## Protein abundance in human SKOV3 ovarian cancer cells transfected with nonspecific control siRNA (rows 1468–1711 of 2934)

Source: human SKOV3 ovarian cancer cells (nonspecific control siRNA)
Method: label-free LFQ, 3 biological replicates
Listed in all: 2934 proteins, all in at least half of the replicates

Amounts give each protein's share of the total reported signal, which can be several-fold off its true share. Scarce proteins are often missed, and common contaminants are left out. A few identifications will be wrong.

1468. Testin (TES) [Q9UGI8] [65 ppm]
1469. Nuclear pore complex protein Nup85 (NUP85) [Q9BW27] [65 ppm]
1470. U1 small nuclear ribonucleoprotein C (SNRPC) [P09234] [64 ppm]
1471. Serine/threonine-protein kinase OSR1 (OXSR1) [O95747] [64 ppm]
1472. Inner nuclear membrane protein Man1 (LEMD3) [Q9Y2U8] [64 ppm]
1473. Protein argonaute-1 (AGO1) [Q9UL18] [64 ppm]
1474. Replication protein A 70 kDa DNA-binding subunit (RPA1) [P27694] [64 ppm]
1475. Hippocalcin-like protein 1 (HPCAL1) [P37235] [64 ppm]
1476. Platelet-activating factor acetylhydrolase IB subunit alpha1 (PAFAH1B3) [Q15102] [64 ppm]
1477. 3-mercaptopyruvate sulfurtransferase (MPST) [P25325] [64 ppm]
1478. Methionine adenosyltransferase 2 subunit beta (MAT2B) [Q9NZL9] [64 ppm]
1479. Malonate--CoA ligase ACSF3, mitochondrial (ACSF3) [Q4G176] [64 ppm]
1480. C-terminal-binding protein 2 (CTBP2) [P56545] [63 ppm]
1481. Cullin-2 (CUL2) [Q13617] [63 ppm]
1482. Liprin-alpha-1 (PPFIA1) [Q13136] [63 ppm]
1483. E3 ubiquitin-protein ligase TRIM33 (TRIM33) [Q9UPN9] [63 ppm]
1484. Nuclear factor NF-kappa-B p105 subunit (NFKB1) [P19838] [63 ppm]
1485. Huntingtin (HTT) [P42858] [63 ppm]
1486. Sorcin (SRI) [P30626] [63 ppm]
1487. 2',3'-cyclic-nucleotide 3'-phosphodiesterase (CNP) [P09543] [63 ppm]
1488. N-alpha-acetyltransferase 10 (NAA10) [P41227] [63 ppm]
1489. Eukaryotic translation initiation factor 3 subunit H (EIF3H) [O15372] [63 ppm]
1490. Ras-related protein Rab-18 (RAB18) [Q9NP72] [63 ppm]
1491. BPTF-associated chromatin complex component 1 (BACC1) [Q8IXM2] [62 ppm]
1492. Replication protein A 32 kDa subunit (RPA2) [P15927] [62 ppm]
1493. 5'-AMP-activated protein kinase subunit gamma-1 (PRKAG1) [P54619] [62 ppm]
1494. Nucleolar RNA helicase 2 (DDX21) [Q9NR30] [62 ppm]
1495. Translation initiation factor eIF2B subunit beta (EIF2B2) [P49770] [62 ppm]
1496. AP-1 complex subunit mu-1 (AP1M1) [Q9BXS5] [62 ppm]
1497. Histone H3.2 (H3C15/H3-4/H3-3A/…) [Q71DI3] [62 ppm]
1498. Multifunctional methyltransferase subunit TRM112-like protein (TRMT112) [Q9UI30] [62 ppm]
1499. Phosphopentomutase (PGM2) [Q96G03] [62 ppm]
1500. UDP-N-acetylglucosamine--peptide N-acetylglucosaminyltransferase 110 kDa subunit (OGT) [O15294] [62 ppm]
1501. CD81 antigen (CD81) [P60033] [62 ppm]
1502. Transcription elongation factor SPT5 (SUPT5H) [O00267] [62 ppm]
1503. Peptidyl-prolyl cis-trans isomerase NIMA-interacting 4 (PIN4) [Q9Y237] [62 ppm]
1504. Na(+)/H(+) exchange regulatory cofactor NHE-RF2 (NHERF2) [Q15599] [62 ppm]
1505. SRA stem-loop-interacting RNA-binding protein, mitochondrial (SLIRP) [Q9GZT3] [62 ppm]
1506. Zinc finger RNA-binding protein (ZFR) [Q96KR1] [61 ppm]
1507. 14 kDa phosphohistidine phosphatase (PHPT1) [Q9NRX4] [61 ppm]
1508. Prostaglandin E synthase 2 (PTGES2) [Q9H7Z7] [61 ppm]
1509. Protein FAM50A (FAM50A) [Q14320] [61 ppm]
1510. Splicing factor 3A subunit 2 (SF3A2) [Q15428] [61 ppm]
1511. Zinc finger protein 512 (ZNF512) [Q96ME7] [61 ppm]
1512. Sodium/potassium-transporting ATPase subunit beta-1 (ATP1B1) [P05026] [61 ppm]
1513. Cold shock domain-containing protein E1 (CSDE1) [O75534] [61 ppm]
1514. Eukaryotic translation initiation factor 3 subunit K (EIF3K) [Q9UBQ5] [61 ppm, detected in 2 of 3]
1515. Sorting nexin-5 (SNX5) [Q9Y5X3] [61 ppm]
1516. V-type proton ATPase subunit G 1 (ATP6V1G1/ATP6V1G2) [O75348] [61 ppm]
1517. Transcription elongation factor SPT6 (SUPT6H) [Q7KZ85] [61 ppm]
1518. DnaJ homolog subfamily A member 3, mitochondrial (DNAJA3) [Q96EY1] [61 ppm]
1519. Lysosomal acid glucosylceramidase (GBA1) [P04062] [61 ppm]
1520. Epithelial cell adhesion molecule (EPCAM) [P16422] [61 ppm]
1521. Branched-chain-amino-acid aminotransferase, mitochondrial (BCAT2) [O15382] [61 ppm]
1522. Enolase-phosphatase E1 (ENOPH1) [Q9UHY7] [61 ppm]
1523. ADP-ribosylation factor-like protein 1 (ARL1) [P40616] [61 ppm]
1524. Nuclear pore complex protein Nup133 (NUP133) [Q8WUM0] [60 ppm]
1525. Ribosomal protein S6 kinase delta-1 (RPS6KC1) [Q96S38] [60 ppm]
1526. V-type proton ATPase subunit d 1 (ATP6V0D1) [P61421] [60 ppm]
1527. Ubiquitin carboxyl-terminal hydrolase 9X (USP9X) [Q93008] [60 ppm]
1528. Periodic tryptophan protein 1 homolog (PWP1) [Q13610] [60 ppm]
1529. UV excision repair protein RAD23 homolog A (RAD23A) [P54725] [60 ppm]
1530. Cofilin-2 (CFL2) [Q9Y281] [60 ppm]
1531. Beta-centractin (ACTR1B) [P42025] [60 ppm]
1532. Pre-mRNA-processing factor 6 (PRPF6) [O94906] [60 ppm]
1533. Symplekin (SYMPK) [Q92797] [60 ppm]
1534. Host cell factor 1 (HCFC1) [P51610] [60 ppm]
1535. Dolichyl-diphosphooligosaccharide--protein glycosyltransferase subunit STT3A (STT3A) [P46977] [60 ppm]
1536. Lipoma-preferred partner (LPP) [Q93052] [60 ppm]
1537. Synaptojanin-2 (SYNJ2) [O15056] [60 ppm]
1538. Core histone macro-H2A.2 (MACROH2A2) [Q9P0M6] [59 ppm]
1539. NADH dehydrogenase [ubiquinone] 1 beta subcomplex subunit 10 (NDUFB10) [O96000] [59 ppm]
1540. DNA-3-methyladenine glycosylase (MPG) [P29372] [59 ppm]
1541. Importin-9 (IPO9) [Q96P70] [59 ppm]
1542. Superkiller complex protein 8 (SKIC8) [Q9GZS3] [59 ppm]
1543. Phosphopantothenate--cysteine ligase (PPCS) [Q9HAB8] [59 ppm]
1544. NIF3-like protein 1 (NIF3L1) [Q9GZT8] [59 ppm]
1545. Golgi membrane protein 1 (GOLM1) [Q8NBJ4] [59 ppm]
1546. Integrator complex subunit 3 (INTS3) [Q68E01] [59 ppm]
1547. Lysosomal alpha-mannosidase (MAN2B1) [O00754] [59 ppm]
1548. Bifunctional UDP-N-acetylglucosamine 2-epimerase/N-acetylmannosamine kinase (GNE) [Q9Y223] [59 ppm]
1549. Probable ATP-dependent RNA helicase DDX23 (DDX23) [Q9BUQ8] [59 ppm]
1550. RUN and FYVE domain-containing protein 1 (RUFY1) [Q96T51] [59 ppm]
1551. Putative WAS protein family homolog 3 (WASH3P/WASH2P/WASHC1/…) [C4AMC7] [59 ppm]
1552. Large ribosomal subunit protein eL28 (RPL28) [P46779] [59 ppm]
1553. Propionyl-CoA carboxylase beta chain, mitochondrial (PCCB) [P05166] [58 ppm]
1554. CDK5 regulatory subunit-associated protein 3 (CDK5RAP3) [Q96JB5] [58 ppm]
1555. ATP synthase F(0) complex subunit f, mitochondrial (ATP5MF) [P56134] [58 ppm]
1556. Isocitrate dehydrogenase [NAD] subunit gamma, mitochondrial (IDH3G) [P51553] [58 ppm]
1557. RNA 3'-terminal phosphate cyclase (RTCA) [O00442] [58 ppm]
1558. Aminoacyl tRNA synthase complex-interacting multifunctional protein 2 (AIMP2) [Q13155] [58 ppm]
1559. Vacuolar protein sorting-associated protein VTA1 homolog (VTA1) [Q9NP79] [58 ppm]
1560. PDZ domain-containing protein GIPC1 (GIPC1) [O14908] [58 ppm]
1561. Guanine nucleotide-binding protein G(i) subunit alpha-3 (GNAI3) [P08754] [58 ppm]
1562. Serine/arginine-rich splicing factor 11 (SRSF11) [Q05519] [58 ppm]
1563. Chromatin target of PRMT1 protein (CHTOP) [Q9Y3Y2] [58 ppm]
1564. Protein transport protein Sec16A (SEC16A) [O15027] [58 ppm]
1565. Large ribosomal subunit protein mL49 (MRPL49) [Q13405] [58 ppm]
1566. m7GpppX diphosphatase (DCPS) [Q96C86] [58 ppm]
1567. COP9 signalosome complex subunit 1 (GPS1) [Q13098] [58 ppm]
1568. Sorbitol dehydrogenase (SORD) [Q00796] [58 ppm]
1569. Endothelial differentiation-related factor 1 (EDF1) [O60869] [57 ppm]
1570. Importin subunit alpha-4 (KPNA3) [O00505] [57 ppm]
1571. Mitochondrial-processing peptidase subunit alpha (PMPCA) [Q10713] [57 ppm]
1572. Translin-associated protein X (TSNAX) [Q99598] [57 ppm]
1573. E3 ubiquitin-protein ligase TRIP12 (TRIP12) [Q14669] [57 ppm]
1574. Dihydropteridine reductase (QDPR) [P09417] [57 ppm]
1575. 3-oxoacyl-[acyl-carrier-protein] reductase (CBR4) [Q8N4T8] [57 ppm]
1576. Cytosolic Fe-S cluster assembly factor NUBP2 (NUBP2) [Q9Y5Y2] [57 ppm]
1577. Retinol dehydrogenase 11 (RDH11) [Q8TC12] [57 ppm]
1578. Periodic tryptophan protein 2 homolog (PWP2) [Q15269] [57 ppm]
1579. Glutamate-rich WD repeat-containing protein 1 (GRWD1) [Q9BQ67] [57 ppm]
1580. DNA repair protein RAD50 (RAD50) [Q92878] [57 ppm]
1581. LRP chaperone MESD (MESD) [Q14696] [57 ppm]
1582. Probable rRNA-processing protein EBP2 (EBNA1BP2) [Q99848] [57 ppm]
1583. Pre-mRNA 3'-end-processing factor FIP1 (FIP1L1) [Q6UN15] [56 ppm]
1584. WD40 repeat-containing protein SMU1 (SMU1) [Q2TAY7] [56 ppm]
1585. Bcl-2-like protein 13 (BCL2L13) [Q9BXK5] [56 ppm]
1586. Sterol-4-alpha-carboxylate 3-dehydrogenase, decarboxylating (NSDHL) [Q15738] [56 ppm]
1587. HLA class I histocompatibility antigen, C alpha chain (HLA-C) [P10321] [56 ppm]
1588. Fumarylacetoacetase (FAH) [P16930] [56 ppm]
1589. Ribosome biogenesis protein BRX1 homolog (BRIX1) [Q8TDN6] [56 ppm]
1590. Nucleolar MIF4G domain-containing protein 1 (NOM1) [Q5C9Z4] [56 ppm]
1591. ER membrane protein complex subunit 1 (EMC1) [Q8N766] [56 ppm]
1592. Ubiquitin-like protein ISG15 (ISG15) [P05161] [56 ppm]
1593. Ubiquitin-conjugating enzyme E2 variant 1 (UBE2V1) [Q13404] [56 ppm]
1594. Caspase-8 (CASP8) [Q14790] [56 ppm]
1595. Polypyrimidine tract-binding protein 3 (PTBP3) [O95758] [56 ppm]
1596. Mitogen-activated protein kinase 3 (MAPK3) [P27361] [56 ppm]
1597. Protein LZIC (LZIC) [Q8WZA0] [56 ppm]
1598. Myb-binding protein 1A (MYBBP1A) [Q9BQG0] [56 ppm]
1599. Dystonin (DST) [Q03001] [56 ppm]
1600. 3-hydroxyisobutyryl-CoA hydrolase, mitochondrial (HIBCH) [Q6NVY1] [55 ppm]
1601. Bifunctional 3'-phosphoadenosine 5'-phosphosulfate synthase 1 (PAPSS1) [O43252] [55 ppm]
1602. Cleavage stimulation factor subunit 1 (CSTF1) [Q05048] [55 ppm]
1603. MAP kinase-activated protein kinase 3 (MAPKAPK3) [Q16644] [55 ppm]
1604. Microtubule-associated protein 1S (MAP1S) [Q66K74] [55 ppm]
1605. Mitochondrial glutamate carrier 1 (SLC25A22) [Q9H936] [55 ppm]
1606. [Pyruvate dehydrogenase (acetyl-transferring)] kinase isozyme 3, mitochondrial (PDK3) [Q15120] [55 ppm]
1607. Dual specificity mitogen-activated protein kinase kinase 2 (MAP2K2) [P36507] [55 ppm]
1608. Ribonucleoprotein PTB-binding 1 (RAVER1) [Q8IY67] [55 ppm]
1609. RNA polymerase-associated protein LEO1 (LEO1) [Q8WVC0] [54 ppm]
1610. Alanine--tRNA ligase, mitochondrial (AARS2) [Q5JTZ9] [54 ppm]
1611. TBC1 domain family member 22A (TBC1D22A) [Q8WUA7] [54 ppm, detected in 2 of 3]
1612. Eukaryotic translation elongation factor 1 epsilon-1 (EEF1E1) [O43324] [54 ppm]
1613. Golgin subfamily A member 3 (GOLGA3) [Q08378] [54 ppm]
1614. LIM and senescent cell antigen-like-containing domain protein 1 (LIMS1/LIMS2) [P48059] [54 ppm, detected in 2 of 3]
1615. NADP-dependent malic enzyme (ME1) [P48163] [54 ppm]
1616. DnaJ homolog subfamily A member 1 (DNAJA1) [P31689] [54 ppm]
1617. COP9 signalosome complex subunit 8 (COPS8) [Q99627] [53 ppm]
1618. UBX domain-containing protein 6 (UBXN6) [Q9BZV1] [53 ppm]
1619. CLIP-associating protein 1 (CLASP1) [Q7Z460] [53 ppm]
1620. Guanine nucleotide-binding protein-like 1 (GNL1) [P36915] [53 ppm]
1621. Outer mitochondrial transmembrane helix translocase (ATAD1) [Q8NBU5] [53 ppm]
1622. Nitric oxide synthase-interacting protein (NOSIP) [Q9Y314] [53 ppm]
1623. Gamma-tubulin complex component 2 (TUBGCP2) [Q9BSJ2] [53 ppm]
1624. Paralemmin-1 (PALM) [O75781] [53 ppm]
1625. DnaJ homolog subfamily C member 9 (DNAJC9) [Q8WXX5] [53 ppm]
1626. Coatomer subunit gamma-2 (COPG2) [Q9UBF2] [53 ppm]
1627. Palmitoyl-protein thioesterase ABHD10, mitochondrial (ABHD10) [Q9NUJ1] [53 ppm]
1628. Neuroguidin (NGDN) [Q8NEJ9] [52 ppm]
1629. N-alpha-acetyltransferase 25, NatB auxiliary subunit (NAA25) [Q14CX7] [52 ppm]
1630. Serpin B5 (SERPINB5) [P36952] [52 ppm]
1631. Eukaryotic translation initiation factor 2A (EIF2A) [Q9BY44] [52 ppm]
1632. U4/U6 small nuclear ribonucleoprotein Prp4 (PRPF4) [O43172] [52 ppm]
1633. Small ribosomal subunit protein mS29 (DAP3) [P51398] [52 ppm]
1634. Probable E3 ubiquitin-protein ligase IRF2BPL (IRF2BPL) [Q9H1B7] [52 ppm]
1635. Alpha-(1,6)-fucosyltransferase (FUT8) [Q9BYC5] [52 ppm]
1636. Actin-related protein 2/3 complex subunit 5-like protein (ARPC5L) [Q9BPX5] [52 ppm]
1637. Gamma-glutamyl hydrolase (GGH) [Q92820] [52 ppm]
1638. Mitochondrial import receptor subunit TOM34 (TOMM34) [Q15785] [52 ppm]
1639. U6 snRNA-associated Sm-like protein LSm2 (LSM2) [Q9Y333] [51 ppm]
1640. WASH complex subunit 2A (WASHC2A) [Q641Q2] [51 ppm]
1641. Ribosomal RNA processing protein 1 homolog B (RRP1B) [Q14684] [51 ppm]
1642. Ribosome biogenesis regulatory protein homolog (RRS1) [Q15050] [51 ppm]
1643. Propionyl-CoA carboxylase alpha chain, mitochondrial (PCCA) [P05165] [51 ppm]
1644. Guanine nucleotide-binding protein G(q) subunit alpha (GNAQ) [P50148] [51 ppm]
1645. Serine/threonine-protein phosphatase 4 catalytic subunit (PPP4C) [P60510] [51 ppm]
1646. Porphobilinogen deaminase (HMBS) [P08397] [51 ppm]
1647. Chromodomain-helicase-DNA-binding protein 2 (CHD2) [O14647] [51 ppm]
1648. Phosphoribosyl pyrophosphate synthase-associated protein 1 (PRPSAP1) [Q14558] [50 ppm]
1649. WASH complex subunit 5 (WASHC5) [Q12768] [50 ppm]
1650. Interleukin-18 (IL18) [Q14116] [50 ppm]
1651. Small glutamine-rich tetratricopeptide repeat-containing protein alpha (SGTA) [O43765] [50 ppm]
1652. Transmembrane emp24 domain-containing protein 4 (TMED4) [Q7Z7H5] [50 ppm]
1653. Polymerase delta-interacting protein 3 (POLDIP3) [Q9BY77] [50 ppm]
1654. Gasdermin-D (GSDMD) [P57764] [50 ppm]
1655. Death-inducer obliterator 1 (DIDO1) [Q9BTC0] [50 ppm]
1656. DnaJ homolog subfamily C member 5 (DNAJC5) [Q9H3Z4] [50 ppm]
1657. Peroxisomal acyl-coenzyme A oxidase 1 (ACOX1) [Q15067] [50 ppm]
1658. Tapasin (TAPBP) [O15533] [50 ppm]
1659. CCAAT/enhancer-binding protein zeta (CEBPZ) [Q03701] [50 ppm]
1660. Ras suppressor protein 1 (RSU1) [Q15404] [50 ppm]
1661. YTH domain-containing family protein 3 (YTHDF3) [Q7Z739] [50 ppm]
1662. Asparagine synthetase [glutamine-hydrolyzing] (ASNS) [P08243] [50 ppm]
1663. U6 snRNA-associated Sm-like protein LSm1 (LSM1) [O15116] [49 ppm]
1664. Ribosome maturation protein SBDS (SBDS) [Q9Y3A5] [49 ppm]
1665. Isovaleryl-CoA dehydrogenase, mitochondrial (IVD) [P26440] [49 ppm]
1666. Large proline-rich protein BAG6 (BAG6) [P46379] [49 ppm]
1667. DnaJ homolog subfamily C member 7 (DNAJC7) [Q99615] [49 ppm]
1668. Methylcrotonoyl-CoA carboxylase beta chain, mitochondrial (MCCC2) [Q9HCC0] [49 ppm]
1669. Nuclear pore complex protein Nup98-Nup96 (NUP98) [P52948] [49 ppm]
1670. Calcium-binding protein 39 (CAB39) [Q9Y376] [49 ppm]
1671. Mitogen-activated protein kinase kinase kinase kinase 4 (MAP4K4) [O95819] [49 ppm]
1672. DNA fragmentation factor subunit alpha (DFFA) [O00273] [49 ppm]
1673. Caveolin-2 (CAV2) [P51636] [49 ppm]
1674. Plastin-1 (PLS1) [Q14651] [49 ppm]
1675. DNA topoisomerase 2-alpha (TOP2A) [P11388] [49 ppm]
1676. NADH dehydrogenase [ubiquinone] 1 beta subcomplex subunit 4 (NDUFB4) [O95168] [49 ppm]
1677. Small acidic protein (SMAP) [O00193] [49 ppm]
1678. Prefoldin subunit 4 (PFDN4) [Q9NQP4] [48 ppm]
1679. Hepatoma-derived growth factor-related protein 3 (HDGFL3) [Q9Y3E1] [48 ppm]
1680. Protein MON2 homolog (MON2) [Q7Z3U7] [48 ppm]
1681. NADH dehydrogenase [ubiquinone] iron-sulfur protein 7, mitochondrial (NDUFS7) [O75251] [48 ppm]
1682. Proteasome assembly chaperone 1 (PSMG1) [O95456] [48 ppm]
1683. Fragile X messenger ribonucleoprotein 1 (FMR1) [Q06787] [48 ppm]
1684. Mitochondrial Rho GTPase 2 (RHOT2) [Q8IXI1] [48 ppm]
1685. Chaperone Ric-8A (RIC8A) [Q9NPQ8] [48 ppm]
1686. Desmoglein-2 (DSG2) [Q14126] [48 ppm]
1687. GDP-fucose protein O-fucosyltransferase 1 (POFUT1) [Q9H488] [48 ppm]
1688. NADH dehydrogenase [ubiquinone] 1 alpha subcomplex subunit 13 (NDUFA13) [Q9P0J0] [48 ppm]
1689. Cdc42-interacting protein 4 (TRIP10) [Q15642] [48 ppm]
1690. Ras-related protein Ral-A (RALA) [P11233] [47 ppm]
1691. Heat shock factor-binding protein 1 (HSBP1) [O75506] [47 ppm]
1692. Neuroplastin (NPTN) [Q9Y639] [47 ppm]
1693. Protein transport protein Sec24B (SEC24B) [O95487] [47 ppm]
1694. Importin-4 (IPO4) [Q8TEX9] [47 ppm]
1695. 17S U2 SnRNP complex component HTATSF1 (HTATSF1) [O43719] [47 ppm]
1696. Nuclear pore complex protein Nup214 (NUP214) [P35658] [47 ppm]
1697. Trafficking protein particle complex subunit 3 (TRAPPC3) [O43617] [47 ppm]
1698. Protein farnesyltransferase/geranylgeranyltransferase type-1 subunit alpha (FNTA) [P49354] [47 ppm]
1699. Transmembrane 9 superfamily member 3 (TM9SF3) [Q9HD45] [47 ppm]
1700. Programmed cell death protein 4 (PDCD4) [Q53EL6] [47 ppm]
1701. Protein ITPRID2 (ITPRID2) [P28290] [47 ppm]
1702. Syntaxin-7 (STX7) [O15400] [47 ppm]
1703. ATP-dependent clpX-like chaperone, mitochondrial (CLPX) [O76031] [47 ppm]
1704. Protein RER1 (RER1) [O15258] [47 ppm]
1705. Regulatory-associated protein of mTOR (RPTOR) [Q8N122] [47 ppm]
1706. GRB10-interacting GYF protein 2 (GIGYF2) [Q6Y7W6] [47 ppm]
1707. Thioredoxin domain-containing protein 17 (TXNDC17) [Q9BRA2] [47 ppm]
1708. Serine/arginine-rich splicing factor 10 (SRSF10) [O75494] [47 ppm]
1709. Beta-galactosidase (GLB1) [P16278] [46 ppm]
1710. Thioredoxin domain-containing protein 12 (TXNDC12) [O95881] [46 ppm]
1711. Rho GTPase-activating protein 17 (ARHGAP17) [Q68EM7] [46 ppm]